Protein abundance in untransduced mouse primary neuronal cultures [1-573 of 9175]

Mouse primary neuronal cultures that received no viral vector were lysed and their whole proteome measured. They served as the baseline for testing whether expressing TurboID probes aimed at synaptic scaffolds alters the overall neuronal proteome. TurboID is an engineered biotin ligase that tags proteins near wherever it is targeted.

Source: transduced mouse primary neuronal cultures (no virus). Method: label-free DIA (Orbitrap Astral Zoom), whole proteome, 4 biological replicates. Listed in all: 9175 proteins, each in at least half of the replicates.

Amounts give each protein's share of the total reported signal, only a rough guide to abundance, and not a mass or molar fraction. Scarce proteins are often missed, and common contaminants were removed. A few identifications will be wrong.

H4c1: 57000 ppm; Tubb2b: 20000 ppm; Eef2: 17000 ppm; Tubb5: 9600 ppm; Rtn1: 7300 ppm; Tubb2a: 7200 ppm; Dpysl3: 6700 ppm; Tubb3: 6500 ppm; Dpysl2: 6400 ppm; Gpm6a: 6200 ppm; Mdh2: 6200 ppm; Atp5f1a: 5800 ppm.
Atp5f1b: 5200 ppm; Dlg4: 5100 ppm; Hspa8: 4800 ppm; Slc25a4: 4700 ppm; Ywhae: 4700 ppm; Cs: 4500 ppm; Gnao1: 4400 ppm; Atp5po: 4100 ppm; Eef1a1: 4100 ppm; Hsp90ab1: 3800 ppm; Dpysl5: 3700 ppm; Ppia: 3600 ppm.
Rtn3: 3600 ppm; Cfl1: 3600 ppm; Ywhaz: 3600 ppm; Ywhag: 3400 ppm; Atp5pb: 3400 ppm; Atp1a3: 3200 ppm; Hnrnpa3: 3000 ppm; Mdh1: 3000 ppm; Hsp90aa1: 3000 ppm; Crmp1: 3000 ppm; Vdac1: 3000 ppm; Rps13: 2900 ppm.
Atp1b1: 2900 ppm; Slc25a3: 2900 ppm; Tubal3: 2800 ppm; Rpl35: 2800 ppm; Actg1: 2700 ppm; Uchl1: 2600 ppm; Nme1: 2500 ppm; Trap1: 2500 ppm; Hnrnpa2b1: 2400 ppm; Actb: 2400 ppm; Hspd1: 2400 ppm; Ncam1: 2400 ppm.
Pkm: 2300 ppm; Mtco2: 2200 ppm; Cltc: 2200 ppm; Tbcb: 2200 ppm; Ppp2r1a: 2200 ppm; Rps26: 2200 ppm; Ywhab: 2200 ppm; Snap91: 2200 ppm; Lonp1: 2100 ppm; Mrpl51: 2100 ppm; Atp6v1e1: 2100 ppm; Eno1: 2000 ppm.
Stxbp1: 2000 ppm; Ckb: 1900 ppm; Got2: 1900 ppm; Ywhah: 1900 ppm; Gnb1: 1900 ppm; Hnrnpa1: 1800 ppm; Cbr3: 1800 ppm; Prdx2: 1800 ppm; Atp6v1a: 1700 ppm; Fscn1: 1700 ppm; Rpl13: 1700 ppm; Hnrnpk: 1700 ppm.
Hnrnpu: 1700 ppm; Vdac3: 1700 ppm; Uba1: 1700 ppm; Syp: 1600 ppm; Pgam1: 1600 ppm; Snd1: 1600 ppm; Mgst3: 1600 ppm; Aldoa: 1600 ppm; Ndufb6: 1600 ppm; Gnb2: 1600 ppm; Aco2: 1500 ppm; Ldha: 1500 ppm.
Slc25a22: 1500 ppm; Atp5f1c: 1500 ppm; Rps16: 1500 ppm; Idh3a: 1500 ppm; Oxct1: 1500 ppm; Slc25a5: 1500 ppm; Syngr3: 1400 ppm; Rpl29: 1400 ppm; Rps9: 1400 ppm; Tubb4a: 1400 ppm; Pgk1: 1400 ppm; Rpl7a: 1400 ppm.
Rab33b: 1400 ppm; Sepsecs: 1400 ppm; Map2: 1400 ppm; Idh1: 1300 ppm; Gdi1: 1300 ppm; Syn1: 1300 ppm; Vdac2: 1300 ppm; Rpl13a: 1300 ppm; Rpl6: 1300 ppm; Rps3a: 1300 ppm; Rtn4: 1300 ppm; Phb1: 1300 ppm.
Rpl10a: 1300 ppm; Acat1: 1300 ppm; Foxp1: 1300 ppm; Tbcd: 1300 ppm; Cox6c: 1200 ppm; Ldhb: 1200 ppm; Mapt: 1200 ppm; Trappc3: 1200 ppm; Rps7: 1100 ppm; Syt1: 1100 ppm; Atp6v1b2: 1100 ppm; Mapk1: 1100 ppm.
Rps2: 1100 ppm; Rpl31: 1100 ppm; Tubb6: 1100 ppm; Ap2b1: 1100 ppm; Ndufb5: 1100 ppm; Ywhaq: 1100 ppm; Hnrnpd: 1100 ppm; Rab10: 1100 ppm; Map1b: 1100 ppm; Rpl36: 1100 ppm; Rps20: 1000 ppm; Hspa4: 1000 ppm.
Tkt: 1000 ppm; Hp1bp3: 1000 ppm; Rps15a: 1000 ppm; Glg1: 1000 ppm; Rpl27a: 1000 ppm; Atp6v0d1: 1000 ppm; Bdh1: 1000 ppm; Atp5mf: 990 ppm; Ap2s1: 980 ppm; Tbrg4: 980 ppm; Rab1a: 980 ppm; Vcp: 970 ppm.
Rab3a: 970 ppm; Macroh2a2: 970 ppm; Eef1g: 970 ppm; Cyc1: 960 ppm; Acot7: 960 ppm; Pacs1: 960 ppm; Rplp0: 950 ppm; Rpl8: 940 ppm; Dstn: 940 ppm; Fdps: 940 ppm; Pebp1: 930 ppm; Rpl34: 930 ppm.
Ndufb4: 930 ppm; Matr3: 930 ppm; Sfpq: 930 ppm; Pfn1: 930 ppm; Tmem35a: 920 ppm; Scamp5: 920 ppm; Tcp1: 920 ppm; Hsp90b1: 920 ppm; Prkar2b: 920 ppm; Kif5c: 920 ppm; Stx1b: 910 ppm; Hnrnpl: 910 ppm.
Sptan1: 910 ppm; Ap2m1: 910 ppm; Fabp5: 910 ppm; Vps37b: 900 ppm; Tpi1: 900 ppm; Arpc3: 900 ppm; Uqcrc2: 890 ppm; Fam120c: 880 ppm; Rps25: 880 ppm; Cops2: 880 ppm; Pnkp: 880 ppm; Cct4: 870 ppm.
Rpl19: 860 ppm; Rps11: 850 ppm; Camk2b: 850 ppm; Cct2: 850 ppm; Rps10: 850 ppm; Rps14: 850 ppm; Phb2: 850 ppm; Dlat: 850 ppm; Cct6a: 850 ppm; Ncdn: 840 ppm; Sec31a: 840 ppm; Sfxn3: 840 ppm.
Rpl18: 840 ppm; Gatad2b: 830 ppm; Cdc42: 830 ppm; Atp6v1c1: 820 ppm; Hspa5: 820 ppm; Pfn2: 820 ppm; Map6: 820 ppm; Ndufa13: 820 ppm; Nsf: 810 ppm; Arf5: 810 ppm; Tomm34: 800 ppm; Ckap4: 800 ppm.
Rps3: 800 ppm; Rps6: 790 ppm; Tubb4b: 790 ppm; Nars1: 790 ppm; Rps8: 790 ppm; Atp6v0c: 790 ppm; Pdhb: 780 ppm; H1-4: 780 ppm; Arf4: 780 ppm; Rpl14: 780 ppm; Napb: 770 ppm; Rab7a: 770 ppm.
Rpl35a: 770 ppm; Ranbp2: 770 ppm; Reep5: 770 ppm; Psmd8: 770 ppm; Myh10: 760 ppm; Ctnna2: 760 ppm; Dync1h1: 760 ppm; Uqcrc1: 750 ppm; U2surp: 750 ppm; Cct7: 750 ppm; Uqcrq: 740 ppm; Rpl23a: 740 ppm.
Pafah1b1: 740 ppm; Cct8: 740 ppm; Gemin5: 740 ppm; Nono: 740 ppm; Rpl4: 730 ppm; Hook2: 730 ppm; Ppp1r9a: 730 ppm; Hk1: 730 ppm; Capzb: 720 ppm; Dlst: 720 ppm; Rpl17: 710 ppm; Canx: 710 ppm.
Rpl3: 710 ppm; Mapre1: 710 ppm; Cct3: 700 ppm; Rpl15: 700 ppm; Rpl5: 700 ppm; Tomm70: 700 ppm; Pbrm1: 700 ppm; Arhgdia: 700 ppm; Gdi2: 700 ppm; Pdha1: 690 ppm; Atp6v1d: 690 ppm; Cntn1: 690 ppm.
Dclk1: 680 ppm; Rab14: 680 ppm; Tufm: 680 ppm; Gopc: 680 ppm; Gpm6b: 680 ppm; Nme2: 680 ppm; Hsph1: 680 ppm; Dclk2: 680 ppm; Rpl27: 680 ppm; H1-5: 670 ppm; Rpl10: 670 ppm; Rps5: 670 ppm.
Aldh1l2: 670 ppm; Khdrbs1: 660 ppm; Fkbp1a: 660 ppm; Rpl23: 660 ppm; Lsamp: 660 ppm; Fau: 660 ppm; Calr: 660 ppm; Uqcrfs1: 660 ppm; Ppp3ca: 660 ppm; Rpl11: 650 ppm; Hspa9: 650 ppm; Eef1a2: 650 ppm.
Myo5a: 640 ppm; Serpinf1: 640 ppm; Camkv: 640 ppm; Rpl24: 640 ppm; Sdha: 640 ppm; Gpi: 640 ppm; Rab2a: 640 ppm; Cct5: 630 ppm; Cotl1: 630 ppm; Slc25a1: 630 ppm; Zyg11b: 630 ppm; Stip1: 630 ppm.
Eno2: 630 ppm; Pdia3: 630 ppm; Rpl22: 620 ppm; Slc3a2: 620 ppm; Hmgb1: 620 ppm; Fus: 620 ppm; Npm1: 620 ppm; Tardbp: 620 ppm; Camk2a: 620 ppm; Fasn: 620 ppm; Acly: 620 ppm; Arpc4: 620 ppm.
Immt: 620 ppm; Ncl: 620 ppm; Eno3: 610 ppm; Bub3: 610 ppm; Rab3c: 610 ppm; Rack1: 610 ppm; Pdcd6ip: 610 ppm; Actbl2: 610 ppm; Adprs: 600 ppm; Prdx1: 600 ppm; Itsn1: 600 ppm; Cox4i1: 590 ppm.
Dsp: 590 ppm; Homer1: 590 ppm; Slc6a1: 590 ppm; Rps23: 590 ppm; Atp5f1e: 590 ppm; Rpl7: 580 ppm; Macroh2a1: 580 ppm; Dcx: 580 ppm; Rps24: 580 ppm; Slc25a11: 580 ppm; Dctn2: 570 ppm; Rpl26: 570 ppm.
Rpl32: 570 ppm; Idh3b: 570 ppm; Dld: 570 ppm; Eif4a1: 570 ppm; Sptbn1: 570 ppm; Rac1: 570 ppm; Syncrip: 560 ppm; Rufy3: 560 ppm; Actr2: 560 ppm; Wdr7: 560 ppm; Rhoa: 560 ppm; Hspa14: 560 ppm.
Rpsa: 560 ppm; Galnt1: 560 ppm; Ide: 560 ppm; Pwp1: 550 ppm; Stmn1: 550 ppm; Lrrc59: 550 ppm; Atp6v0a1: 550 ppm; Rabgef1: 550 ppm; Sdhd: 550 ppm; Nipsnap1: 540 ppm; Dbn1: 540 ppm; Cyb5r3: 540 ppm.
Rars2: 540 ppm; Srsf3: 540 ppm; Dnm1: 540 ppm; Rps4x: 540 ppm; Psmd2: 530 ppm; Cnrip1: 530 ppm; Coro1c: 530 ppm; Xrcc1: 530 ppm; Has1: 530 ppm; Abcd3: 520 ppm; Rpl18a: 520 ppm; Sod1: 520 ppm.
Reep2: 520 ppm; Srsf2: 520 ppm; Rpl21: 520 ppm; Arpc1a: 520 ppm; Srsf1: 520 ppm; Atp5mj: 520 ppm; Actr1a: 520 ppm; Sfxn1: 520 ppm; Scamp1: 510 ppm; Sv2a: 510 ppm; Ksr1: 510 ppm; Rab6b: 510 ppm.
Dnm1l: 510 ppm; Rpl36a: 500 ppm; Atp5pd: 500 ppm; Pgam5: 500 ppm; Rpl28: 500 ppm; Psma4: 500 ppm; Ap2a2: 500 ppm; Atp1a1: 500 ppm; Mpc1: 500 ppm; Slc25a12: 500 ppm; Gfod1: 490 ppm; Actr3: 490 ppm.
Dync1li1: 490 ppm; Mybbp1a: 490 ppm; Coro1a: 480 ppm; Ube2n: 480 ppm; Casp3: 480 ppm; Kras: 480 ppm; Psd3: 480 ppm; Vps35: 480 ppm; Hnrnpm: 480 ppm; Got1: 480 ppm; Syn3: 480 ppm; Arhgef11: 480 ppm.
Dpp9: 480 ppm; Scrn1: 480 ppm; Hnrnpa0: 470 ppm; Wdr1: 470 ppm; Gng2: 470 ppm; Arl6ip1: 470 ppm; Arpc2: 470 ppm; Rala: 470 ppm; Abat: 470 ppm; Psma3: 470 ppm; Sh3gl2: 460 ppm; Ugp2: 460 ppm.
Ist1: 460 ppm; Rpl30: 460 ppm; Gstp1: 460 ppm; H1-0: 460 ppm; Mpc2: 460 ppm; Ssb: 450 ppm; Erg28: 450 ppm; Septin3: 450 ppm; Atp6v1h: 450 ppm; Ranbp1: 450 ppm; Ncstn: 450 ppm; Ndufa4: 450 ppm.
Map2k2: 450 ppm; Gnaq: 450 ppm; Rpl12: 440 ppm; Sod2: 440 ppm; Sucla2: 440 ppm; Gnai1: 440 ppm; Zc2hc1a: 440 ppm; Rpn1: 430 ppm; Psma1: 430 ppm; Trmt1: 430 ppm; Armc10: 430 ppm; Gda: 430 ppm.
Pacsin1: 430 ppm; Gls: 430 ppm; Arl8a: 430 ppm; Ptk7: 430 ppm; Sdhc: 430 ppm; Pitpna: 430 ppm; Psmd13: 430 ppm; Rab6a: 430 ppm; Dpysl4: 420 ppm; Atat1: 420 ppm; Ppp1cb: 420 ppm; Ewsr1: 420 ppm.
Ndufs3: 420 ppm; Ppih: 420 ppm; Csnk2a1: 420 ppm; Psmc2: 420 ppm; Fabp7: 420 ppm; Ppp3cb: 420 ppm; Faf1: 420 ppm; Clip2: 410 ppm; Idh3g: 410 ppm; Otub1: 410 ppm; Atp2b1: 410 ppm; Pdia6: 410 ppm.
Prkacb: 410 ppm; Hsd17b12: 410 ppm; Srsf7: 410 ppm; Stx1a: 410 ppm; Eif4a2: 400 ppm; Psmd11: 400 ppm; Ccdc177: 400 ppm; Tmed10: 400 ppm; Tra2b: 400 ppm; Ddx5: 400 ppm; Ndufv1: 400 ppm; Parp1: 400 ppm.
Lrrc7: 400 ppm; Ctbp1: 400 ppm; Fh: 400 ppm; Ap2a1: 400 ppm; Dmxl2: 400 ppm; Rps15: 390 ppm; Ppp2ca: 390 ppm; Rhob: 390 ppm; Psmb6: 390 ppm; Cbr1: 390 ppm; Hmgcs1: 390 ppm; Trim28: 390 ppm.
Septin7: 390 ppm; Septin5: 390 ppm; Akr1a1: 390 ppm; Cxadr: 390 ppm; Cyrib: 390 ppm; Hint1: 380 ppm; Ndufa6: 380 ppm; Syn2: 380 ppm; Sfrp1: 380 ppm; Atp2c1: 380 ppm; Lrpprc: 380 ppm; Cacna2d1: 380 ppm.
Fkbp4: 380 ppm; Park7: 380 ppm; Ran: 380 ppm; Napg: 380 ppm; Arfgef2: 380 ppm; Chmp2a: 380 ppm; Ube2m: 380 ppm; Vapa: 380 ppm; Ppp1r37: 380 ppm; Eif5a: 380 ppm; Chchd6: 370 ppm; Gpd1l: 370 ppm.
Hyou1: 370 ppm; Akr1b1: 370 ppm; Dhx9: 370 ppm; Itfg1: 370 ppm; Dctn3: 370 ppm; Psmd6: 370 ppm; Ncbp3: 370 ppm; Psmb2: 370 ppm; Rgs7: 370 ppm; Cmpk1: 370 ppm; Tsn: 370 ppm; Cap1: 370 ppm.
Stmn2: 370 ppm; Pafah1b3: 370 ppm; Cd200: 370 ppm; Strap: 370 ppm; Ap3b2: 370 ppm; Arfgef1: 360 ppm; Tuba4a: 360 ppm; Rap1gds1: 360 ppm; Epb41l1: 360 ppm; Hmgb2: 360 ppm; Tmod2: 360 ppm; Vps26b: 360 ppm.
Pcbp2: 360 ppm; Map1lc3a: 360 ppm; Dctn1: 360 ppm; Vat1: 360 ppm; Rps17: 360 ppm; Necap1: 360 ppm; Psma6: 360 ppm; Nip7: 360 ppm; Echs1: 360 ppm; Parn: 360 ppm; Prpf4: 350 ppm; Ppid: 350 ppm.
Copg1: 350 ppm; Dmd: 350 ppm; Capza2: 350 ppm; Mtch2: 350 ppm; Gars1: 350 ppm; Hnrnpr: 350 ppm; Atp6v1g2: 350 ppm; Esd: 350 ppm; Psd: 350 ppm; Mtfr1l: 350 ppm; Mtatp6: 350 ppm; Mtco1: 350 ppm.
Phldb1: 350 ppm; Nefl: 350 ppm; Aars1: 350 ppm; Psmb5: 340 ppm; Klc1: 340 ppm; Ncoa5: 340 ppm; Eif3a: 340 ppm; Hibch: 340 ppm; Wasf1: 340 ppm; Phyhipl: 340 ppm; Ctr9: 340 ppm; Edil3: 340 ppm.
Atp5f1d: 340 ppm; Myef2: 340 ppm; Psmc5: 340 ppm; Tpt1: 340 ppm; Mtor: 340 ppm; Cct6b: 340 ppm; Psma7: 330 ppm; Lamc1: 330 ppm; Nt5dc3: 330 ppm.

Cytoskeletal and neuronal-development proteins rank highly, including several beta-tubulins (Tubb2b, Tubb5, Tubb3) and the collapsin response mediator proteins Dpysl2, Dpysl3, Dpysl5 and Crmp1. This is typical of cultured neurons that are still growing neurites. Histone H4, mitochondrial ATP synthase subunits and the postsynaptic scaffold Dlg4 (PSD95) are also prominent. The values are each protein's share of the total measured protein signal, not absolute amounts.